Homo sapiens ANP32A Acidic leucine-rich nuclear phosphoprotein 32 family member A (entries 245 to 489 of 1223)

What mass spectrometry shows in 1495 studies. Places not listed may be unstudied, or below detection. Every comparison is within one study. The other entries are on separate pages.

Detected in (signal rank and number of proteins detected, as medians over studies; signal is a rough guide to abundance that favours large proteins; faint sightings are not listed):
- UPMD2 cells — rank 260 of 3200 (1 study)
- induced neurons — rank 360 of 5900 (5 studies, 230 to 3100)
- A549 cells — rank 370 of 6200 (32 studies, middle half 270 to 520)
- Huh-7 Lunet cells — rank 240 of 2700 (1 study)
- HPAF-II cells — rank 290 of 3800 (2 studies, 230 to 350)
- UM-UC-3 cells — rank 310 of 4100 (2 studies, 280 to 330)
- neutrophils — rank 260 of 3100 (4 studies, 99 to 430)
- IMR-90 cells — rank 410 of 7500 (1 study)
- U2OS cells — rank 350 of 5400 (17 studies, middle half 230 to 760)
- HT-29 cells — rank 410 of 7100 (6 studies, 240 to 700)
- 92-1 cells — rank 260 of 2900 (1 study)
- DLD-1 cells — rank 320 of 4200 (8 studies, middle half 220 to 400)
- LNCaP-abl cells — rank 210 of 1900 (1 study)
- AGS cells — rank 350 of 5300 (3 studies, 320 to 370)
- skin tumor — rank 390 of 6500 (1 study)
- coronary artery endothelial cells — rank 300 of 3900 (4 studies, 180 to 690)
- ventricular zone — rank 250 of 2600 (1 study)
- C1R cells — rank 230 of 2200 (1 study)
- A549-ACE2 cells — rank 370 of 5700 (3 studies, 260 to 810)
- A549 cells (Homo sapiens with Simian adenovirus Y25 with Severe acute respiratory syndrome coronavirus 2) — rank 390 of 6400 (1 study)
- HAP1 cells — rank 410 of 7100 (11 studies, middle half 120 to 480)
- brainstem organoids — rank 270 of 3000 (1 study)
- activated CD4+ T cells — rank 290 of 3400 (1 study)
- Calu-3 cells (Homo sapiens with Severe acute respiratory syndrome coronavirus 2) — rank 420 of 7400 (4 studies, 210 to 1300)
- blood neutrophils — rank 290 of 3500 (10 studies, middle half 230 to 350)
- A549-ACE2 cells (Homo sapiens with Severe acute respiratory syndrome coronavirus 2) — rank 370 of 5700 (3 studies, 260 to 830)
- H1299 cells — rank 420 of 7300 (3 studies, 200 to 550)
- A549 cells (Homo sapiens with Influenza A virus) — rank 420 of 7100 (4 studies, 200 to 1400)
- MIA PaCa-2 cells — rank 360 of 5200 (12 studies, middle half 280 to 510)
- iPSC-derived podocytes — rank 290 of 3400 (1 study)
- LX-2 cells — rank 430 of 7300 (2 studies, 380 to 470)
- intrahepatic cholangiocarcinoma cell lines — rank 260 of 2700 (1 study)
- HEK293A cells — rank 330 of 4400 (1 study)
- SCaBER cells — rank 370 of 5400 (1 study)
- LNCaP cells — rank 360 of 5000 (8 studies, middle half 240 to 460)
- H4 neuroglioma cells — rank 300 of 3500 (1 study)
- prostate cancer cells — rank 430 of 7100 (3 studies, 180 to 720)
- MDA-MB-415 cells — rank 320 of 4000 (1 study)
- A549-hACE2 cells — rank 420 of 6700 (1 study)
- adipose tissue mast cells — rank 280 of 3000 (1 study)
- MelJuSo cells — rank 370 of 5000 (2 studies, 290 to 440)
- medulloblastoma tumor — rank 470 of 8300 (1 study)
- A549-hACE2 cells (Homo sapiens with Severe acute respiratory syndrome coronavirus 2) — rank 430 of 6700 (1 study)
- SK-N-BE(2) cells (Homo sapiens with Human alphaherpesvirus 3) — rank 390 of 5600 (1 study)
- H460 cells — rank 360 of 4800 (2 studies, 90 to 630)
- enteroids — rank 420 of 6300 (1 study)
- aortic smooth muscle cells — rank 380 of 5300 (1 study)
- retina — rank 340 of 4100 (2 studies, 130 to 550)
- intestinal organoid monolayers (Homo sapiens with microbial community) — rank 430 of 6300 (1 study)
- DKFZ-BT40 cells — rank 400 of 5600 (1 study)
- skin mast cells — rank 290 of 2900 (1 study)
- Panc 10.05 cells — rank 400 of 5500 (1 study)
- SK-N-SH cells (Homo sapiens with Japanese encephalitis virus) — rank 310 of 3200 (1 study)
- A549-ACE2 cells (Homo sapiens with Severe acute respiratory syndrome-related coronavirus) — rank 410 of 5700 (1 study)
- MCF7 cells — rank 350 of 4200 (36 studies, middle half 230 to 550)
- OE19 cells — rank 310 of 3200 (1 study)
- iPSC-derived macrophages — rank 370 of 4500 (4 studies, 240 to 450)
- regulatory T cells — rank 310 of 3100 (1 study)
- luminal progenitor cells — rank 420 of 5800 (1 study)
- HPNE cells — rank 390 of 4900 (1 study)
- NUGC cells — rank 260 of 2200 (1 study)
- Ewing sarcoma cells — rank 480 of 7300 (1 study)
- conventional CD4+ T cells — rank 300 of 3000 (1 study)
- Ewing sarcoma xenograft tumors (Homo sapiens with Mus musculus) — rank 420 of 5600 (1 study)
- HMC3 cells — rank 500 of 8100 (2 studies, 330 to 680)
- Huh7 cells (Homo sapiens with Zika virus) — rank 240 of 1800 (1 study)
- BLM cells — rank 490 of 7700 (1 study)
- LS174T cells — rank 390 of 4700 (2 studies, 210 to 570)
- SW620 cells — rank 400 of 5000 (6 studies, 120 to 490)
- OCI-Ly1 cells — rank 510 of 7900 (1 study)
- SUM159PT cells — rank 420 of 5500 (5 studies, 220 to 2400)
- medulloblastoma — rank 500 of 7700 (2 studies, 450 to 550)
- cytotrophoblast progenitor cells — rank 310 of 2900 (1 study)
- HT-1080 cells — rank 410 of 5000 (5 studies, 280 to 1300)
- SK-N-SH cells (Homo sapiens with West Nile virus) — rank 330 of 3200 (1 study)
- cortical organoids — rank 400 of 4800 (5 studies, 86 to 700)
- RCC4 cells — rank 460 of 6300 (1 study)
- AsPC-1 cells — rank 370 of 4000 (3 studies, 370 to 380)
- iPSC-derived cardiac cells — rank 480 of 6800 (1 study)
- JHOC-5 cells — rank 490 of 6900 (2 studies, 480 to 490)
- CD3+ T cells — rank 330 of 3100 (1 study)
- pancreatic neuroendocrine neoplasm — rank 490 of 7000 (1 study)
- OVCAR-8 cells — rank 380 of 4100 (2 studies, 330 to 430)
- HaCaT cells — rank 290 of 2300 (10 studies, middle half 240 to 570)
- TT cells — rank 540 of 8100 (1 study)
- 451Lu cells — rank 380 of 4000 (1 study)
- KURAMOCHI cells — rank 430 of 5100 (1 study)
- HUVEC-CS cells — rank 470 of 5900 (1 study)
- SK-N-SH cells — rank 350 of 3300 (1 study)
- pancreatic tumor — rank 560 of 8200 (2 studies, 370 to 740)
- U-87 MG cells — rank 530 of 7400 (3 studies, 500 to 880)
- EA.hy926 cells — rank 540 of 7900 (2 studies, 200 to 890)
- HFE cells — rank 250 of 1700 (1 study)
- MUTZ-3 cells — rank 400 of 4200 (1 study)
- Burkitt lymphoma tumor — rank 430 of 4900 (1 study)
- ReN-derived astrocytes — rank 300 of 2300 (1 study)
- SeAx cells — rank 360 of 3500 (1 study)
- 143B cells — rank 420 of 4500 (1 study)
- ABC-1 cells — rank 360 of 3300 (1 study)
- Expi293F cells — rank 360 of 3400 (1 study)
- cortical neurons — rank 290 of 2200 (1 study)
- Huh7 cells (Homo sapiens with Dengue virus) — rank 260 of 1800 (1 study)
- T cells — rank 380 of 3700 (7 studies, 94 to 1200)
- iPSC-derived retinal pigment epithelium — rank 540 of 7600 (1 study)
- rectal cancer — rank 400 of 4000 (1 study)
- osteosarcoma cells — rank 530 of 7100 (1 study)
- placenta — rank 250 of 1600 (3 studies, 240 to 480)
- jejunal enteroids — rank 520 of 6700 (1 study)
- T47D cells — rank 420 of 4300 (8 studies, middle half 180 to 870)
- DKFZ-BT66 cells — rank 480 of 5700 (1 study)
- pancreatic β-like cell spheroids — rank 310 of 2400 (1 study)
- ARPE-19 cells — rank 530 of 6600 (2 studies, 470 to 580)
- CD4+CCR6+ T cells — rank 460 of 5000 (1 study)
- intestinal epithelial cell monolayers — rank 480 of 5500 (1 study)
- KMS-34 cells — rank 440 of 4700 (1 study)
- iPSC-derived neurons — rank 530 of 6600 (5 studies, 150 to 950)
- CFPAC-1 cells — rank 310 of 2300 (1 study)
- pancreatic duct-like organoids — rank 470 of 5200 (2 studies, 440 to 500)
- articular chondrocytes — rank 560 of 7200 (1 study)
- LN-18 cells — rank 310 of 2300 (1 study)
- dermal microvascular endothelial cells — rank 540 of 6700 (2 studies, 350 to 740)
- nasal epithelium ALI culture — rank 440 of 4300 (1 study)
- monocyte-derived macrophages — rank 440 of 4300 (9 studies, middle half 360 to 590)
- tonsil — rank 400 of 3600 (2 studies, 400 to 410)
- KGN cells — rank 430 of 4100 (3 studies, 300 to 460)
- NCI-H23 cells — rank 520 of 6100 (2 studies, 460 to 590)
- air-liquid interface bronchial epithelial cultures (Homo sapiens with Rhinovirus C) — rank 300 of 1900 (1 study)
- VL-17A cells — rank 530 of 6100 (1 study)
- OCI cells — rank 360 of 2900 (1 study)
- kidney tubular epithelial cells — rank 660 of 9200 (1 study)
- WPMY-1 cells — rank 380 of 3100 (1 study)
- A375R cells — rank 520 of 5600 (1 study)
- BxPC-3 cells — rank 400 of 3300 (3 studies, 280 to 400)
- astrocytes — rank 440 of 4000 (3 studies, 430 to 1200)
- tumor interstitial fluid — rank 260 of 1400 (2 studies, 220 to 290)
- SNU-475 cells — rank 220 of 1000 (1 study)
- SK-OV-3 cells — rank 460 of 4400 (4 studies, 300 to 620)
- dermal interstitial fluid — rank 250 of 1300 (1 study)
- dentate gyrus — rank 490 of 4900 (1 study)
- urinary bladder — rank 480 of 4600 (1 study)
- SK-N-SH cells (Homo sapiens with Severe acute respiratory syndrome coronavirus 2) — rank 480 of 4600 (1 study)
- brain microvascular endothelial cells — rank 500 of 4900 (5 studies, 290 to 640)
- SiHa cells (Homo sapiens with Human papillomavirus type 16) — rank 450 of 3900 (1 study)
- embryoid bodies — rank 610 of 7200 (1 study)
- SCC61 cells — rank 410 of 3300 (1 study)
- Huh7 cells (Homo sapiens with Severe acute respiratory syndrome coronavirus 2) — rank 550 of 5900 (2 studies, 470 to 630)
- melanoma — rank 610 of 7300 (3 studies, 200 to 750)
- HK-2 cells (Homo sapiens with Severe acute respiratory syndrome coronavirus 2) — rank 470 of 4300 (1 study)
- SK-HEP-1 cells — rank 430 of 3600 (1 study)
- Calu-3 cells — rank 620 of 7400 (2 studies, 260 to 980)
- pelvis — rank 530 of 5400 (1 study)
- H226 cells — rank 400 of 3100 (1 study)
- intestine — rank 340 of 2200 (1 study)
- MCF10A cells — rank 420 of 3400 (11 studies, middle half 350 to 600)
- head and neck squamous cell carcinoma tumor — rank 700 of 9200 (1 study)
- AC16 cells — rank 590 of 6500 (2 studies, 350 to 820)
- bone marrow mesenchymal progenitor cells — rank 430 of 3500 (1 study)
- trophoblast stem cells — rank 530 of 5200 (2 studies, 380 to 680)
- prostate — rank 370 of 2500 (4 studies, 320 to 480)
- HPDE cells — rank 370 of 2500 (1 study)
- 1321N1 cells — rank 770 of 11000 (1 study)
- nasal epithelium ALI culture (Homo sapiens with Severe acute respiratory syndrome coronavirus 2) — rank 490 of 4300 (1 study)
- U251 cells — rank 550 of 5400 (3 studies, 330 to 960)
- pancreatic cancer cells — rank 590 of 6300 (3 studies, 330 to 2700)
- CD4+ T cells — rank 540 of 5200 (4 studies, 310 to 2400)
- breast tumor — rank 450 of 3700 (8 studies, middle half 370 to 540)
- SKOV3-IP1 cells — rank 600 of 6300 (1 study)
- 1BR3-hTERT cells — rank 660 of 7400 (1 study)
- MNT-1 cells — rank 580 of 5800 (2 studies, 290 to 880)
- umbilical vein endothelial cells — rank 490 of 4100 (6 studies, 260 to 850)
- HUVEC — rank 610 of 6300 (6 studies, 160 to 1200)
- D283 Med cells — rank 760 of 9600 (1 study)
- LS180 cells — rank 810 of 11000 (1 study)
- A549 cells (Homo sapiens with Severe acute respiratory syndrome coronavirus 2) — rank 490 of 4100 (4 studies, 270 to 560)
- lymphoblastoid cells — rank 470 of 3600 (2 studies, 340 to 590)
- ChiPS4 cells — rank 480 of 3900 (1 study)
- iPSC-derived endothelial cells — rank 640 of 6700 (1 study)
- pancreatic islets — rank 530 of 4700 (3 studies, 140 to 800)
- SW480 and SW620 cells — rank 470 of 3700 (1 study)
- H1688 cells — rank 360 of 2200 (1 study)
- C3A cells — rank 460 of 3400 (1 study)
- jejunal mucosa — rank 630 of 6400 (1 study)
- THP-1 cells (Homo sapiens with Mycobacterium marinum) — rank 430 of 3100 (1 study)
- H1792 cells — rank 420 of 2900 (1 study)
- cholangiocytes — rank 680 of 7500 (1 study)
- N/TERT keratinocytes — rank 540 of 4700 (1 study)
- HepaRG cells — rank 380 of 2200 (3 studies, 270 to 730)
- skin organoid epidermis — rank 670 of 7100 (1 study)
- HPAC cells — rank 520 of 4300 (2 studies, 280 to 770)
- pericytes (Homo sapiens with Human immunodeficiency virus 1 with Severe acute respiratory syndrome coronavirus 2) — rank 650 of 6500 (1 study)
- RPE1 cells — rank 440 of 3000 (6 studies, 310 to 1200)
- bronchoalveolar lavage fluid (Homo sapiens with Severe acute respiratory syndrome coronavirus 2) — rank 220 of 720 (1 study)
- jejunal enterocytes — rank 630 of 6200 (1 study)
- pericytes (Homo sapiens with Severe acute respiratory syndrome coronavirus 2) — rank 650 of 6500 (1 study)
- UPMM2 cells — rank 440 of 3000 (1 study)
- olfactory mucosa — rank 470 of 3300 (1 study)
- HEK293T cells (Homo sapiens with Human immunodeficiency virus 1) — rank 230 of 800 (1 study)
- RKO cells — rank 610 of 5600 (8 studies, middle half 400 to 810)
- Huh7 cells (Homo sapiens with MERS coronavirus) — rank 680 of 6900 (1 study)
- cerebellum — rank 500 of 3700 (5 studies, 260 to 1800)
- C-33 A cells — rank 300 of 1400 (1 study)
- gastric tumor tissue immune cells — rank 330 of 1600 (1 study)
- HEK293T cells (Homo sapiens with Human immunodeficiency virus 2) — rank 240 of 820 (1 study)
- midbrain organoids — rank 550 of 4400 (2 studies, 540 to 560)
- liver sinusoidal endothelial cells — rank 690 of 6800 (1 study)
- MDA-MB-231 cells — rank 550 of 4300 (38 studies, middle half 340 to 930)
- ovarian carcinoma — rank 560 of 4400 (1 study)
- myotubes — rank 420 of 2500 (3 studies, 230 to 1100)
- GAMG cells — rank 700 of 7000 (2 studies, 510 to 890)
- lung — rank 470 of 3100 (11 studies, middle half 330 to 650)
- iPS cells — rank 490 of 3400 (5 studies, 350 to 660)
- embryonic stem cells — rank 710 of 7100 (6 studies, 90 to 1600)
- OV231 cells — rank 720 of 7200 (1 study)
- Caco-2 cells (Homo sapiens with Severe acute respiratory syndrome coronavirus 2) — rank 600 of 5100 (4 studies, 590 to 740)
- brown adipocytes — rank 470 of 3100 (1 study)
- thyroid gland — rank 540 of 4000 (3 studies, 450 to 970)
- JJN-3 cells — rank 790 of 8400 (1 study)
- inner foreskin — rank 210 of 580 (1 study)
- hepatic progenitor cells — rank 500 of 3400 (1 study)
- BPH1 cells — rank 340 of 1600 (1 study)
- Huh7 cells (Homo sapiens with Poliovirus) — rank 360 of 1800 (1 study)
- colorectal tumor — rank 550 of 4000 (5 studies, 330 to 1700)
- embryo — rank 300 of 1200 (1 study)
- Huh1 cells — rank 670 of 5900 (2 studies, 310 to 1000)
- SaOS-2 cells — rank 740 of 7000 (1 study)
- primary hepatocytes — rank 620 of 4900 (3 studies, 570 to 830)
- tumor pericytes — rank 660 of 5600 (1 study)
- PC-3 cells — rank 640 of 5200 (9 studies, middle half 540 to 920)
- dermal lymphatic endothelial cells — rank 610 of 4600 (1 study)
- MSTO-211H spheroids — rank 170 of 360 (1 study)
- induced hepatocytes — rank 680 of 5900 (1 study)
- NP/inner annulus fibrosus — rank 280 of 990 (1 study)
- gingival crevicular fluid — rank 270 of 880 (1 study)
- colon — rank 600 of 4300 (8 studies, middle half 450 to 810)
- Hs 766T cells — rank 470 of 2700 (1 study)
- RERF-LC-KJ cells — rank 520 of 3300 (1 study)
- Caki-2 cells — rank 280 of 910 (1 study)
- kidney tubulointerstitium — rank 760 of 6800 (1 study)
- NCI-H929 cells — rank 850 of 8500 (1 study)
- SU.86.86 cells — rank 820 of 7900 (1 study)
- H4 cells — rank 660 of 5100 (1 study)
- monocytes (Homo sapiens with Zika virus) — rank 500 of 2800 (1 study)
- colon mucosa — rank 570 of 3700 (4 studies, 420 to 1100)
- RMG-1 cells — rank 470 of 2500 (1 study)
- prostate cancer organoids — rank 790 of 7100 (1 study)